# Plasmodium falciparum PF3D7_0404300, RanBD1 domain-containing protein

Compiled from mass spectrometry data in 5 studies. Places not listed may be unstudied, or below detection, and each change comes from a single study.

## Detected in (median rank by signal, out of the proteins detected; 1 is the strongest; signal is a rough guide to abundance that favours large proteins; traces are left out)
  asexual blood stage (Plasmodium falciparum with Homo sapiens) [no. 930 of 5900 (1 study)]
  cultured cells [no. 980 of 3800 (2 studies, 910 to 1100)]
  cultured cells (Plasmodium falciparum with Homo sapiens) [no. 870 of 2500 (1 study)]
  stage V gametocytes [no. 1100 of 2300 (1 study)]
  gametocytes [no. 1900 of 4300 (1 study)]

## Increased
  GD1 knockout vs wild type, day 5 — Plasmodium falciparum gametocytes in cultured human red blood cells — 1.6-fold (n=5)